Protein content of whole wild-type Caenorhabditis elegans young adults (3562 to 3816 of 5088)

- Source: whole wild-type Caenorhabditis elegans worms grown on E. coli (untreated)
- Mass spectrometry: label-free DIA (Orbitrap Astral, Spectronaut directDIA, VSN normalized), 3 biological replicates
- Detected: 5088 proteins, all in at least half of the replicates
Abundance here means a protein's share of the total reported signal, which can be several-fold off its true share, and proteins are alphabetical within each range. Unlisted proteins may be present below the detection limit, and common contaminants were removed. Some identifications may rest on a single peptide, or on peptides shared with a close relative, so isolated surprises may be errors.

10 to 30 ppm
Symbol,Protein name
aakb-2,Association with the SNF1 complex (ASC) domain-containing protein
aakg-2,CBS domain-containing protein
acox-1.4,Acyl-coenzyme A oxidase acox-1.4
acs-21,Fatty Acid CoA Synthetase family
afmd-2,Alpha/beta hydrolase fold-3 domain-containing protein
agef-1,SEC7 domain-containing protein
algn-13,UDP-N-acetylglucosamine transferase subunit ALG13
alh-10,Aldehyde dehydrogenase domain-containing protein
atg-7,Ubiquitin-like modifier-activating enzyme ATG7
B0464.9,Probable protein phosphatase methylesterase 1
B0495.5,Uncharacterized protein B0495.5
C06E7.88,Secreted protein
C07D10.5,PAP-associated domain-containing protein
C17E4.6,Vacuolar protein sorting-associated protein 72 homolog
C24A3.4,Alpha-methylacyl-CoA racemase
C25A11.2,BTB domain-containing protein
C27A7.5,asparaginase
C29F5.1,START domain-containing protein
C31H5.6,BAAT/acyl-CoA thioester hydrolase protein
C38C10.2,Uncharacterized transporter slc-17.2
C44E12.1,Peptidase M20 dimerisation domain-containing protein
C44H4.4,Chorein N-terminal domain-containing protein
C47E8.4,Protein FAM50 homolog
C49A9.2,Telo_bind domain-containing protein
C49A9.6,MATH (Meprin-associated Traf homology) domain containing
C51E3.9,Methyltransf_11 domain-containing protein
C53H9.3,30S ribosomal protein S18
C55A6.6,"DeHydrogenases, Short chain"
casc-3,Protein CASC3
cbp-3,histone acetyltransferase
ced-10,Ras-related protein ced-10
ced-6,Cell death protein 6
ceh-44,Homeobox protein cut-like ceh-44
CELE_D1014.4,t-SNARE coiled-coil homology domain-containing protein
CELE_D2045.9,Glycosyltransferase 25 family member
CELE_DC2.5,"DeHydrogenases, Short chain"
CELE_F02D8.4,Peptidase M14 carboxypeptidase A domain-containing protein
CELE_F10C1.9,Lamin
CELE_F13C5.2,Bromo domain-containing protein
CELE_F15B10.3,BTB domain-containing protein
CELE_F18H3.4,Lebercilin domain-containing protein
CELE_F26A1.1,Non-structural maintenance of chromosomes element 4
CELE_F29B9.1,Protein-lysine N-methyltransferase CELE_F29B9.1
CELE_F32D8.4,PIH1 N-terminal domain-containing protein
CELE_F35F10.5,DUF19 domain-containing protein
CELE_F35G12.7,Divalent-cation tolerance protein CutA
CELE_F41E6.12,DUF19 domain-containing protein
CELE_F42A10.9,Gamma-glutamylcyclotransferase family protein
CELE_F45F2.9,5'-deoxynucleotidase HDDC2
CELE_F46B6.4,Hflx-type G domain-containing protein
CELE_F47B8.8,Aminopeptidase N-like N-terminal domain-containing protein
CELE_F49C12.15,Serine/arginine repetitive matrix protein 2-like
CELE_F54A3.2,TOG domain-containing protein
CELE_F55A11.1,EF-hand domain-containing protein
CELE_F55G11.4,CUB-like domain-containing protein
CELE_F56A8.3,"Leucine-rich repeat domain, L domain-like"
CELE_F58A6.1,"Delta(3,5)-Delta(2,4)-dienoyl-CoA isomerase, mitochondrial"
CELE_H04M03.3,"DeHydrogenases, Short chain"
CELE_K06A9.1,VWFA domain-containing protein
CELE_K07A12.1,Nulp1-pending protein
CELE_K10C3.5,Tr-type G domain-containing protein
CELE_M7.8,N-acetyltransferase domain-containing protein
CELE_R119.3,"DeHydrogenases, Short chain"
CELE_T03D8.6,Gamma-glutamyltranspeptidase 1
CELE_T06D4.1,Type VI secretion system protein TssA
CELE_T21B6.3,Apple domain-containing protein
CELE_T22B7.7,HotDog ACOT-type domain-containing protein
CELE_T23F4.2,Uncharacterized protein
CELE_T24C12.3,Carbohydrate kinase PfkB domain-containing protein
CELE_T26A8.4,C3H1-type domain-containing protein
CELE_T28F3.5,acetyl-CoA carboxylase
CELE_T28H10.2,ShKT domain-containing protein
CELE_W01G7.4,Probable RNA polymerase II nuclear localization protein SLC7A6OS
CELE_W02A11.1,tRNA (adenine(58)-N(1))-methyltransferase catalytic subunit TRMT61A
CELE_W04G3.5,Ribose-phosphate pyrophosphokinase N-terminal domain-containing protein
CELE_W05F2.6,RRM domain-containing protein
CELE_W09B6.4,Elongator complex protein 5
CELE_Y105E8B.9,Beta-glucuronidase
CELE_Y39A1A.16,F-box domain-containing protein
CELE_Y39A3CL.7,Uncharacterized protein
CELE_Y41C4A.32,WD_REPEATS_REGION domain-containing protein
CELE_Y48G9A.9,Protein-tyrosine phosphatase
CELE_Y54G11A.2,Coiled-coil domain-containing protein 25
CELE_Y58A7A.1,Copper transport protein
CELE_Y62E10A.13,Phosphoserine phosphatase
CELE_Y69A2AR.16,Exportin-4
CELE_Y73F8A.27,2Fe-2S ferredoxin-type domain-containing protein
CELE_Y76B12C.6,TPR_REGION domain-containing protein
CELE_Y82E9BR.16,Major facilitator superfamily (MFS) profile domain-containing protein
CELE_Y94H6A.5,RNA helicase
CELE_ZK632.14,DNA/RNA-binding protein Alba-like domain-containing protein
CELE_ZK742.3,NADH:flavin oxidoreductase/NADH oxidase N-terminal domain-containing protein
cex-1,Calexcitin-1
chaf-2,WD_REPEATS_REGION domain-containing protein
clec-4,C-type LECtin
clh-1,Chloride channel protein
cogc-1,Conserved oligomeric Golgi complex subunit 1
col-115,Col_cuticle_N domain-containing protein
col-124,Nematode cuticle collagen N-terminal domain-containing protein
col-140,Nematode cuticle collagen N-terminal domain-containing protein
cox-11,"Cytochrome c oxidase assembly protein COX11, mitochondrial"
cpsf-2,Probable cleavage and polyadenylation specificity factor subunit 2
cpsf-3,Cleavage and polyadenylation specificity factor subunit 3
crn-2,Deoxyribonuclease TATDN1
csn-5,COP9 signalosome complex subunit 5
ctsa-4.1,Serine carboxypeptidase ctsa-4.1
cul-3,Cullin-3
cwc-15,Spliceosome-associated protein CWC15 homolog
dhps-1,Deoxyhypusine synthase
dhs-18,Hydroxysteroid dehydrogenase-like protein 2
dnc-4,Dynactin subunit 4
dnj-22,J domain-containing protein
egl-3,Neuroendocrine convertase 2
ego-2,BRO1 domain-containing protein
ekl-6,RTP1_C1 domain-containing protein
emb-27,Cell division cycle protein 16 homolog
endu-2,Endoribonuclease
ero-1,Endoplasmic reticulum oxidoreductin-1
evl-18,Cell division control protein 45 homolog
exos-4.2,Exoribonuclease phosphorolytic domain-containing protein
exos-7,Ribosomal RNA-processing protein 42
F08B12.4,Uncharacterized protein F08B12.4
F10E9.4,Uncharacterized protein F10E9.4
fbxl-3,Putative RNA-binding protein EEED8.10
fce-1,CAAX prenyl protease 1 homolog
fmo-2,Flavin-containing monooxygenase
gex-4,GPN-loop GTPase 3
gfl-1,YEATS domain-containing protein 4
glna-1,glutaminase
grd-14,GRounDhog (Hedgehog-like family)
gro-1,C2H2-type domain-containing protein
gsp-4,Serine/threonine-protein phosphatase PP1-delta
gst-21,Glutathione S-transferase
gtf-2h4,General transcription factor IIH subunit 4
ham-3,SWI/SNF chromatin-remodeling accessory subunit 1
hda-10,Histone deacetylase domain-containing protein
hmp-2,Beta-catenin-like protein hmp-2
hpo-32,Remorin_C domain-containing protein
inx-15,Innexin
inx-16,Innexin-16
jmjd-1.2,Lysine-specific demethylase 7 homolog
kcc-1,K+/Cl-Cotransporter
klo-1,Glycoside hydrolase family 1 protein
klo-2,Glycoside hydrolase family 1 protein
let-268,Multifunctional procollagen lysine hydroxylase and glycosyltransferase
let-653,Protein let-653
let-858,Pre-mRNA-splicing factor CWC22 homolog
lin-24,CABIT domain-containing protein
lin-45,Raf homolog serine/threonine-protein kinase
lrp-1,Low-density lipoprotein receptor-related protein
lsy-22,STI1 domain-containing protein
ltah-1.2,Peptidase M1 leukotriene A4 hydrolase/aminopeptidase C-terminal domain-containing protein
lys-6,LYSozyme
magi-1,PDZ domain-containing protein
mcu-1,"Calcium uniporter protein, mitochondrial"
mek-2,Dual specificity mitogen-activated protein kinase kinase mek-2
mel-46,ATP-dependent RNA helicase
mics-1,Mitochondrial scaffolding protein 1
mig-5,Segment polarity protein dishevelled homolog mig-5
mlt-7,Peroxidase mlt-7
mrp-7,Multidrug resistance protein mrp-7
msh-2,DNA mismatch repair proteins mutS family domain-containing protein
mut-14,RNA helicase
mzt-1,Mitotic spindle organiZing protein (MOZART) homolog
nbet-1,BET1 homolog
nemp-1,Nuclear envelope integral membrane protein
nep-1,Neprilysin-1
nol-6,Nucleolar protein 6
npp-22,Nucleoporin ndc-1
nra-1,Nicotinic receptor-associated protein 1
nrf-6,Nose resistant to fluoxetine protein 6
nsun-5,26S rRNA (cytosine-C(5))-methyltransferase nsun-5
odr-4,Odorant response abnormal protein 4
orc-4,ORC (Origin Recognition Complex) subunit
oxy-4,Probable cytosolic Fe-S cluster assembly factor oxy-4
panl-2,PolyA-specific ribonuclease subunit panl-2
pap-1,Poly(A) polymerase
pcf-11,Polyadenylation and cleavage factor homolog 11
pcp-5,Prolyl carboxy peptidase like protein 5
pcs-1,Glutathione gamma-glutamylcysteinyltransferase
pdp-1,PPM-type phosphatase domain-containing protein
pdpr-1,DAO domain-containing protein
pelo-1,Protein pelota homolog
pes-4,K Homology domain-containing protein
pfs-2,pre-mRNA 3' end processing protein pfs-2
phm-2,Pharyngeal muscle protein 2
pig-1,Maternal embryonic leucine zipper kinase
plc-4,Phosphoinositide phospholipase C
poml-3,SMP-30/Gluconolactonase/LRE-like region domain-containing protein
prmt-6,Methyltransferase domain-containing protein
pudl-1,Up-regulated in Daf-2 domain-containing protein
R09E10.5,Uncharacterized protein R09E10.5
R107.2,ATP-dependent (S)-NAD(P)H-hydrate dehydratase
R10E11.5,Uncharacterized protein R10E11.5
rad-50,DNA repair protein rad-50
rap-2,Small monomeric GTPase
rbc-2,WD_REPEATS_REGION domain-containing protein
rbpl-1,E3 ubiquitin-protein ligase RBBP6
rcan-1,Calcipressin-like protein
rips-1,Methyltransferase domain-containing protein
rnp-2,RRM domain-containing protein
rnp-8,RRM domain-containing protein
rpc-1,DNA-directed RNA polymerase subunit
rps-27A,Ubiquitin-like protein 1-ribosomal protein eS31 fusion protein
rrp-1,Ribosomal RNA processing protein 1 homolog
rsd-6,Tudor domain-containing protein
rsy-1,Arginine/serine-rich protein PNISR
sel-2,Putative neurobeachin homolog
set-18,Histone-lysine N-methyltransferase set-18
sid-2,Systemic RNA interference defective protein 2
skr-4,Skp1-related protein
slc-36.2,Amino acid transporter transmembrane domain-containing protein
smg-8,Nonsense-mediated mRNA decay factor SMG8
smk-1,Serine/threonine-protein phosphatase 4 regulatory subunit 3-like central domain-containing protein
smrd-1,SWI/SNF-related matrix-associated actin-dependent regulator of chromatin subfamily A containing DEAD/H box 1 homolog
smu-1,Smu-1 suppressor of mec-8 and unc-52 protein
smz-2,PDZ domain-containing protein
sna-1,Small Nuclear RNA (snRNA) Associated protein
spon-1,Spondin-1
sqst-2,ZZ-type domain-containing protein
srr-4,"Serpentine Receptor, class R"
ssl-1,Helicase ssl-1
syp-5,PH domain-containing protein
szy-4,Suppressor of ZYg-1
T01G9.2,PHAF1 protein T01G9.2
tads-1,Replication termination factor 2
taf-11.1,TAFII28-like protein domain-containing protein
tag-65,CID domain-containing protein
tank-1,Poly [ADP-ribose] polymerase tankyrase
tbce-1,Tubulin-specific chaperone E
test-1,Thyroglobulin type-1 domain-containing protein
tgt-2,Queuine tRNA-ribosyltransferase accessory subunit 2
tofu-2,Schlafen-like protein 2
tpst-1,Protein-tyrosine sulfotransferase A
ttc-37,TPR_REGION domain-containing protein
tyr-2,ShKT domain-containing protein
ubc-25,Ubiquitin-conjugating enzyme E2 25
ubr-4,UBR-type domain-containing protein
ubr-5,E3 ubiquitin-protein ligase UBR5
ugt-12,Glucuronosyltransferase
ugt-48,Putative UDP-glucuronosyltransferase ugt-48
ugt-49,UDP-glucuronosyltransferase
unc-119,Protein unc-119
vacl-14,Protein VAC14 homolog
vsra-1,Piwi domain-containing protein
wdr-48,WD repeat-containing protein 48 homolog
wrn-1,ATP-dependent helicase wrn-1
xpd-1,DNA 5'-3' helicase
xpo-3,Exportin-T
xrn-1,5'-3' exoribonuclease 1
Y105C5B.9,Phytanoyl-CoA dioxygenase domain-containing protein 1 homolog
Y73F4A.2,DOMON domain-containing protein Y73F4A.2
zig-7,Zwei Ig domain protein zig-7
ZK686.2,Putative ATP-dependent RNA helicase ZK686.2
ZK688.5,Uncharacterized protein ZK688.5